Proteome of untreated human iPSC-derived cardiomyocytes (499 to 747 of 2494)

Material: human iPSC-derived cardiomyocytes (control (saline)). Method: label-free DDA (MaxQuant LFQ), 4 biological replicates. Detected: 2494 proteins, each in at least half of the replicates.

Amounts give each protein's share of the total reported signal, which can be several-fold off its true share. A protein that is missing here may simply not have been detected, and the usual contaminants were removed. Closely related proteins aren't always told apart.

499. EHD1 EH domain-containing protein 1 [Q9H4M9]  0.025%
500. RPL11 Large ribosomal subunit protein uL5 [P62913]  0.025%
501. CISD1 CDGSH iron-sulfur domain-containing protein 1 [Q9NZ45]  0.025%
502. ARPC1A Uncharacterized protein [E9PF58]  0.025%
503. PRKACA cAMP-dependent protein kinase catalytic subunit alpha [P17612]  0.025%
504. TUBB8 Tubulin beta-8 chain [Q3ZCM7]  0.025%
505. RPL24 Large ribosomal subunit protein eL24 [P83731]  0.025%
506. SSBP1 Single-stranded DNA-binding protein, mitochondrial [Q04837]  0.025%
507. LRRC59 Leucine-rich repeat-containing protein 59 [Q96AG4]  0.025%
508. RPS24 Small ribosomal subunit protein eS24 [P62847]  0.025%
509. PALLD Palladin [Q8WX93]  0.025%
510. H1-4/H1-3 Histone H1.4 [P10412]  0.025%
511. UGGT1 UDP-glucose:glycoprotein glucosyltransferase 1 [Q9NYU2]  0.025%
512. RPS18 Small ribosomal subunit protein uS13 [P62269]  0.025%
513. IDH3G Isocitrate dehydrogenase [NAD] subunit gamma, mitochondrial [P51553]  0.025%
514. ALDH9A1 4-trimethylaminobutyraldehyde dehydrogenase [P49189]  0.025%
515. SDHA Succinate dehydrogenase [ubiquinone] flavoprotein subunit, mitochondrial [P31040]  0.024%
516. UBE2L3 Ubiquitin-conjugating enzyme E2 L3 [P68036]  0.024%
517. TNNC1 Troponin C, slow skeletal and cardiac muscles [P63316]  0.024%
518. SRSF3 Serine/arginine-rich splicing factor 3 [P84103]  0.024%
519. WARS1 Tryptophan--tRNA ligase, cytoplasmic [P23381]  0.024%
520. ST13/ST13P4/ST13P5 Hsc70-interacting protein [P50502]  0.024%
521. RPS21 Small ribosomal subunit protein eS21 [P63220]  0.024%
522. PGAM2 Phosphoglycerate mutase 2 [P15259]  0.024%
523. YWHAQ 14-3-3 protein theta [P27348]  0.024%
524. ALDH4A1 Delta-1-pyrroline-5-carboxylate dehydrogenase, mitochondrial [P30038]  0.024%
525. RAB2A Ras-related protein Rab-2A [P61019]  0.024%
526. RPL23 Large ribosomal subunit protein uL14 [P62829]  0.024%
527. STAT3 Signal transducer and activator of transcription 3 [P40763]  0.024%
528. GYG1 Glycogenin-1 [P46976]  0.024%
529. CTNNB1 Catenin beta-1 [P35222]  0.024%
530. TP53I3 Quinone oxidoreductase PIG3 [Q53FA7]  0.024%
531. RPL38 Large ribosomal subunit protein eL38 [P63173]  0.024%
532. DDX1 ATP-dependent RNA helicase DDX1 [Q92499]  0.024%
533. CYC1 Cytochrome c1, heme protein, mitochondrial [P08574]  0.023%
534. SPTB Spectrin beta chain, erythrocytic [P11277]  0.023%
535. DBN1 Drebrin [Q16643]  0.023%
536. LRRC47 Leucine-rich repeat-containing protein 47 [Q8N1G4]  0.023%
537. PPP1CA Serine/threonine-protein phosphatase PP1-alpha catalytic subunit [P62136]  0.023%
538. IGF2BP3 Insulin-like growth factor 2 mRNA-binding protein 3 [O00425]  0.023%
539. AK3 GTP:AMP phosphotransferase AK3, mitochondrial [Q9UIJ7]  0.023%
540. PSMB4 Proteasome subunit beta type-4 [P28070]  0.023%
541. AFG3L2 Mitochondrial inner membrane m-AAA protease component AFG3L2 [Q9Y4W6]  0.023%
542. PCMT1 Protein-L-isoaspartate(D-aspartate) O-methyltransferase [P22061]  0.023%
543. HARS1 Histidine--tRNA ligase, cytoplasmic [P12081]  0.023%
544. PHGDH D-3-phosphoglycerate dehydrogenase [O43175]  0.023%
545. LMO7 LIM domain only protein 7 [E9PMS6]  0.023%
546. GSR Glutathione reductase, mitochondrial [P00390]  0.023%
547. ARPC2 Actin-related protein 2/3 complex subunit 2 [O15144]  0.023%
548. FKBP1A Peptidyl-prolyl cis-trans isomerase FKBP1A [P62942]  0.023%
549. PSMA4 Proteasome subunit alpha type-4 [P25789]  0.023%
550. ARL6IP5 PRA1 family protein 3 [O75915]  0.023%
551. PPP2CB Serine/threonine-protein phosphatase 2A catalytic subunit beta isoform [P62714]  0.023%
552. EIF4A2 Eukaryotic initiation factor 4A-II [Q14240]  0.022%
553. RPL27A Large ribosomal subunit protein uL15 [P46776]  0.022%
554. XPNPEP1 Xaa-Pro aminopeptidase 1 [Q9NQW7]  0.022%
555. HINT1 Adenosine 5'-monophosphoramidase HINT1 [P49773]  0.022%
556. ME2 NAD-dependent malic enzyme, mitochondrial [P23368]  0.022%
557. ATP2B4 Plasma membrane calcium-transporting ATPase 4 [P23634]  0.022%
558. EIF2S1 Eukaryotic translation initiation factor 2 subunit 1 [P05198]  0.022%
559. CAVIN1 Caveolae-associated protein 1 [Q6NZI2]  0.022%
560. SLMAP Sarcolemmal membrane-associated protein [Q14BN4]  0.022%
561. PSMD7 26S proteasome non-ATPase regulatory subunit 7 [P51665]  0.022%
562. PSMB3 Proteasome subunit beta type-3 [P49720]  0.022%
563. ACADS Short-chain specific acyl-CoA dehydrogenase, mitochondrial [P16219]  0.022%
564. FLOT2 Flotillin-2 [Q14254]  0.022%
565. BAG3 BAG family molecular chaperone regulator 3 [O95817]  0.022%
566. EIF4G1 Eukaryotic translation initiation factor 4 gamma 1 [Q04637]  0.022%
567. HSDL2 Hydroxysteroid dehydrogenase-like protein 2 [Q6YN16]  0.021%
568. ERP29 Endoplasmic reticulum resident protein 29 [P30040]  0.021%
569. SET Protein SET [Q01105]  0.021%
570. KHSRP Far upstream element-binding protein 2 [Q92945]  0.021%
571. PCYOX1 Prenylcysteine oxidase 1 [Q9UHG3]  0.021%
572. SHMT2 Serine hydroxymethyltransferase, mitochondrial [P34897]  0.021%
573. SUB1 Activated RNA polymerase II transcriptional coactivator p15 [P53999]  0.021%
574. RO60 RNA-binding protein RO60 [P10155]  0.021%
575. MB Myoglobin [P02144]  0.021%
576. MACF1 Microtubule-actin cross-linking factor 1, isoforms 1/2/3/4/5 [Q9UPN3]  0.021%
577. CAPNS1 Calpain small subunit 1 [P04632]  0.021%
578. COX6C Cytochrome c oxidase subunit 6C [P09669]  0.021%, seen in 3 of 4
579. RAB7A Ras-related protein Rab-7a [P51149]  0.021%
580. SF3B3 Splicing factor 3B subunit 3 [Q15393]  0.021%
581. PABPC4 Polyadenylate-binding protein 4 [Q13310]  0.021%
582. TXNDC17 Thioredoxin domain-containing protein 17 [Q9BRA2]  0.021%
583. RPS10-NUDT3 RPS10-NUDT3 readthrough [A0A1W2PQS6]  0.021%
584. CYB5R1 NADH-cytochrome b5 reductase 1 [Q9UHQ9]  0.021%
585. SNRPD3 Small nuclear ribonucleoprotein Sm D3 [P62318]  0.021%
586. MYL12A/MYL12B Myosin regulatory light chain 12A [P19105]  0.021%
587. VPS35 Vacuolar protein sorting-associated protein 35 [Q96QK1]  0.021%
588. HNRNPDL Heterogeneous nuclear ribonucleoprotein D-like [O14979]  0.02%
589. HNRNPAB Heterogeneous nuclear ribonucleoprotein A/B [D6R9P3]  0.02%
590. TPM2 Tropomyosin beta chain [P07951]  0.02%
591. ANP32A Acidic leucine-rich nuclear phosphoprotein 32 family member A [P39687]  0.02%
592. FAHD1 Oxaloacetate tautomerase FAHD1, mitochondrial [Q6P587]  0.02%
593. HSPB2 Heat shock protein beta-2 [Q16082]  0.02%
594. NAMPT Nicotinamide phosphoribosyltransferase [P43490]  0.02%
595. MIF Macrophage migration inhibitory factor [P14174]  0.02%
596. PTGES2 Prostaglandin E synthase 2 [Q9H7Z7]  0.02%
597. FAM162A Protein FAM162A [Q96A26]  0.02%
598. LONP1 Lon protease homolog, mitochondrial [P36776]  0.02%
599. TALDO1 Transaldolase [P37837]  0.02%
600. STRAP Serine-threonine kinase receptor-associated protein [Q9Y3F4]  0.02%
601. RPS20 Small ribosomal subunit protein uS10 [P60866]  0.02%
602. NIPSNAP1 Protein NipSnap homolog 1 [Q9BPW8]  0.02%
603. PLS3 Plastin-3 [P13797]  0.02%
604. RPL14 Large ribosomal subunit protein eL14 [P50914]  0.019%
605. HSD17B4 Peroxisomal multifunctional enzyme type 2 [P51659]  0.019%
606. FUBP1 Far upstream element-binding protein 1 [Q96AE4]  0.019%
607. CIRBP Cold-inducible RNA-binding protein [Q14011]  0.019%
608. TRAP1 Heat shock protein 75 kDa, mitochondrial [Q12931]  0.019%
609. TPT1 Translationally-controlled tumor protein [P13693]  0.019%
610. GDI1 Rab GDP dissociation inhibitor alpha [P31150]  0.019%
611. HDGF Hepatoma-derived growth factor [P51858]  0.019%
612. EIF3C/EIF3CL Eukaryotic translation initiation factor 3 subunit C [Q99613]  0.019%
613. TPP1 Tripeptidyl-peptidase 1 [O14773]  0.019%
614. APEX1 DNA repair nuclease/redox regulator APEX1 [P27695]  0.019%
615. APEH Acylamino-acid-releasing enzyme [P13798]  0.019%
616. TXNL1 Thioredoxin-like protein 1 [O43396]  0.019%
617. HUWE1 E3 ubiquitin-protein ligase HUWE1 [Q7Z6Z7]  0.019%
618. RDX Radixin [P35241]  0.019%
619. SFXN1 Sideroflexin-1 [Q9H9B4]  0.019%
620. EIF3B Eukaryotic translation initiation factor 3 subunit B [P55884]  0.019%
621. SRP14 Signal recognition particle 14 kDa protein [P37108]  0.019%
622. GLOD4 Glyoxalase domain-containing protein 4 [Q9HC38]  0.019%
623. SEPTIN11 Septin-11 [Q9NVA2]  0.019%
624. AK2 Adenylate kinase 2, mitochondrial [P54819]  0.019%
625. NCAM1 Neural cell adhesion molecule 1 [P13591]  0.019%
626. DDT/DDTL D-dopachrome decarboxylase [P30046]  0.019%
627. TMED10 Transmembrane emp24 domain-containing protein 10 [P49755]  0.018%
628. PSMD13 26S proteasome non-ATPase regulatory subunit 13 [Q9UNM6]  0.018%
629. RPL15 Large ribosomal subunit protein eL15 [P61313]  0.018%
630. MAGED2 Melanoma-associated antigen D2 [Q9UNF1]  0.018%
631. TLN2 Talin-2 [Q9Y4G6]  0.018%
632. PAFAH1B1 Platelet-activating factor acetylhydrolase IB subunit beta [P43034]  0.018%
633. PSME2 Proteasome activator complex subunit 2 [Q9UL46]  0.018%
634. HNRNPH2 Heterogeneous nuclear ribonucleoprotein H2 [P55795]  0.018%
635. GSS Glutathione synthetase [P48637]  0.018%
636. MAPK1 Mitogen-activated protein kinase 1 [P28482]  0.018%
637. CRAT Carnitine O-acetyltransferase [P43155]  0.018%
638. ELAVL1 ELAV-like protein 1 [Q15717]  0.018%
639. QPRT Nicotinate-nucleotide pyrophosphorylase [carboxylating] [Q15274]  0.018%
640. PPA1 Inorganic pyrophosphatase [Q15181]  0.018%
641. TXNRD1 Thioredoxin reductase 1, cytoplasmic [Q16881]  0.018%
642. RPL13A/RPL13AP3 Large ribosomal subunit protein uL13 [P40429]  0.018%
643. GPX1 Glutathione peroxidase 1 [P07203]  0.018%
644. POPDC1 Popeye domain-containing protein 1 [Q8NE79]  0.018%
645. AIMP1 Aminoacyl tRNA synthase complex-interacting multifunctional protein 1 [Q12904]  0.018%
646. HSPH1 Heat shock protein 105 kDa [Q92598]  0.018%
647. PSMD14 26S proteasome non-ATPase regulatory subunit 14 [O00487]  0.018%
648. CPVL Probable serine carboxypeptidase CPVL [Q9H3G5]  0.017%
649. BCAM Basal cell adhesion molecule [P50895]  0.017%
650. MARS1 Methionine--tRNA ligase, cytoplasmic [P56192]  0.017%
651. VARS1 Valine--tRNA ligase [P26640]  0.017%
652. SAMM50 Sorting and assembly machinery component 50 homolog [Q9Y512]  0.017%
653. LAMB1 Laminin subunit beta-1 [P07942]  0.017%
654. MRPL13 Large ribosomal subunit protein uL13m [Q9BYD1]  0.017%
655. DNM2 Dynamin-2 [P50570]  0.017%
656. SUCLG2 Succinate--CoA ligase [GDP-forming] subunit beta, mitochondrial [Q96I99]  0.017%
657. FBL rRNA 2'-O-methyltransferase fibrillarin [P22087]  0.017%
658. UBE2V1 Ubiquitin-conjugating enzyme E2 variant 1 [Q13404]  0.017%
659. AHSA1 Activator of 90 kDa heat shock protein ATPase homolog 1 [O95433]  0.017%
660. PTBP1 Polypyrimidine tract-binding protein 1 [P26599]  0.017%
661. CACYBP Calcyclin-binding protein [Q9HB71]  0.017%
662. DDAH1 N(G),N(G)-dimethylarginine dimethylaminohydrolase 1 [O94760]  0.017%
663. RPL21 Large ribosomal subunit protein eL21 [P46778]  0.017%
664. GNB2 Guanine nucleotide-binding protein G(I)/G(S)/G(T) subunit beta-2 [P62879]  0.017%
665. FN1 Fibronectin [P02751]  0.017%
666. HNRNPF Heterogeneous nuclear ribonucleoprotein F [P52597]  0.017%
667. ADD1 Alpha-adducin [P35611]  0.017%
668. NDUFB10 NADH dehydrogenase [ubiquinone] 1 beta subcomplex subunit 10 [O96000]  0.017%
669. KARS1 Lysine--tRNA ligase [Q15046]  0.017%
670. MYO1C Unconventional myosin-Ic [O00159]  0.017%
671. LMAN2 Vesicular integral-membrane protein VIP36 [Q12907]  0.017%
672. NAP1L4 Nucleosome assembly protein 1-like 4 [Q99733]  0.017%
673. RPS12 Small ribosomal subunit protein eS12 [P25398]  0.017%
674. FXR1 RNA-binding protein FXR1 [P51114]  0.017%
675. ACOT13 Acyl-coenzyme A thioesterase 13 [Q9NPJ3]  0.017%
676. IMPA1 Inositol monophosphatase 1 [P29218]  0.017%
677. ENO2 Gamma-enolase [P09104]  0.017%
678. ANP32B Acidic leucine-rich nuclear phosphoprotein 32 family member B [Q92688]  0.016%
679. SNRNP200 U5 small nuclear ribonucleoprotein 200 kDa helicase [O75643]  0.016%
680. ISOC1 Isochorismatase domain-containing protein 1 [Q96CN7]  0.016%
681. PFKL ATP-dependent 6-phosphofructokinase, liver type [P17858]  0.016%
682. PRKCSH Glucosidase 2 subunit beta [P14314]  0.016%
683. PDLIM3 PDZ and LIM domain protein 3 [Q53GG5]  0.016%
684. DPP3 Dipeptidyl peptidase 3 [Q9NY33]  0.016%
685. SCCPDH Saccharopine dehydrogenase-like oxidoreductase [Q8NBX0]  0.016%
686. CSTB Cystatin-B [P04080]  0.016%
687. CTTN Src substrate cortactin [Q14247]  0.016%
688. FABP5 Fatty acid-binding protein 5 [Q01469]  0.016%
689. ACAA1 3-ketoacyl-CoA thiolase, peroxisomal [P09110]  0.016%
690. SF3B2 Splicing factor 3B subunit 2 [Q13435]  0.016%
691. USO1 General vesicular transport factor p115 [O60763]  0.016%
692. NDUFB9 NADH dehydrogenase [ubiquinone] 1 beta subcomplex subunit 9 [Q9Y6M9]  0.016%
693. DHX15 ATP-dependent RNA helicase DHX15 [O43143]  0.016%
694. COPS4 COP9 signalosome complex subunit 4 [Q9BT78]  0.016%
695. C1QBP Complement component 1 Q subcomponent-binding protein, mitochondrial [Q07021]  0.016%
696. RPL8 Large ribosomal subunit protein uL2 [P62917]  0.016%
697. CORO6 Coronin [J3KSS5]  0.016%
698. UBE2N Ubiquitin-conjugating enzyme E2 N [P61088]  0.016%
699. CSNK2A1/CSNK2A3 Casein kinase II subunit alpha [P68400]  0.016%
700. RBBP7 Histone-binding protein RBBP7 [Q16576]  0.016%
701. DDX3X ATP-dependent RNA helicase DDX3X [O00571]  0.016%
702. IGF2BP2 Insulin-like growth factor 2 mRNA-binding protein 2 [Q9Y6M1]  0.016%
703. HDLBP Vigilin [Q00341]  0.015%
704. SRSF1 Serine/arginine-rich splicing factor 1 [Q07955]  0.015%
705. SDHB Succinate dehydrogenase [ubiquinone] iron-sulfur subunit, mitochondrial [P21912]  0.015%
706. SCFD1 Sec1 family domain-containing protein 1 [Q8WVM8]  0.015%
707. APOE Apolipoprotein E [P02649]  0.015%
708. PSMD4 26S proteasome non-ATPase regulatory subunit 4 [P55036]  0.015%
709. SEC23A Protein transport protein Sec23A [Q15436]  0.015%
710. RPLP2 Large ribosomal subunit protein P2 [P05387]  0.015%
711. STOML2 Stomatin-like protein 2, mitochondrial [Q9UJZ1]  0.015%
712. DDX5 Probable ATP-dependent RNA helicase DDX5 [P17844]  0.015%
713. H1-5 Histone H1.5 [P16401]  0.015%
714. STAT1 Signal transducer and activator of transcription 1-alpha/beta [P42224]  0.015%
715. TUBA1C Tubulin alpha-1C chain [Q9BQE3]  0.015%
716. TMPO Lamina-associated polypeptide 2, isoforms beta/gamma [P42167]  0.015%
717. LMNB2 Lamin-B2 [Q03252]  0.015%
718. NIPSNAP3A Protein NipSnap homolog 3A [Q9UFN0]  0.015%
719. RPS5 Small ribosomal subunit protein uS7 [P46782]  0.015%
720. NSFL1C NSFL1 cofactor p47 [Q9UNZ2]  0.015%
721. SF3B1 Splicing factor 3B subunit 1 [O75533]  0.015%
722. RPL30 Large ribosomal subunit protein eL30 [P62888]  0.015%
723. NANS N-acetylneuraminate-9-phosphate synthase [Q9NR45]  0.015%
724. SEC22B Vesicle-trafficking protein SEC22b [O75396]  0.015%
725. FARSB Phenylalanine--tRNA ligase beta subunit [Q9NSD9]  0.015%
726. COPG1 Coatomer subunit gamma-1 [Q9Y678]  0.015%
727. EIF4A3 Eukaryotic initiation factor 4A-III [P38919]  0.015%
728. RPL18A Large ribosomal subunit protein eL20 [Q02543]  0.015%
729. ITGAV Integrin alpha-V [P06756]  0.015%
730. EEA1 Early endosome antigen 1 [Q15075]  0.015%
731. NIPSNAP2 Protein NipSnap homolog 2 [O75323]  0.015%
732. HNRNPH3 Heterogeneous nuclear ribonucleoprotein H3 [P31942]  0.015%
733. RPS27L Ribosomal protein eS27-like [Q71UM5]  0.015%
734. PRPF19 Pre-mRNA-processing factor 19 [Q9UMS4]  0.015%
735. DYNC1I2 Cytoplasmic dynein 1 intermediate chain 2 [Q13409]  0.015%
736. SEC31A Protein transport protein Sec31A [O94979]  0.015%
737. GCN1 Stalled ribosome sensor GCN1 [Q92616]  0.015%
738. ALDH3A2 Aldehyde dehydrogenase family 3 member A2 [P51648]  0.015%
739. APRT Adenine phosphoribosyltransferase [P07741]  0.015%
740. HMOX2 Heme oxygenase 2 [P30519]  0.015%
741. GSTM2 Glutathione S-transferase Mu 2 [P28161]  0.015%
742. GLS Glutaminase kidney isoform, mitochondrial [O94925]  0.015%
743. SUCLG1 Succinate--CoA ligase [ADP/GDP-forming] subunit alpha, mitochondrial [P53597]  0.015%
744. NUDT5 ADP-sugar pyrophosphatase [Q9UKK9]  0.015%
745. UBR4 E3 ubiquitin-protein ligase UBR4 [Q5T4S7]  0.014%
746. ALYREF THO complex subunit 4 [Q86V81]  0.014%
747. PPIF Peptidyl-prolyl cis-trans isomerase F, mitochondrial [P30405]  0.014%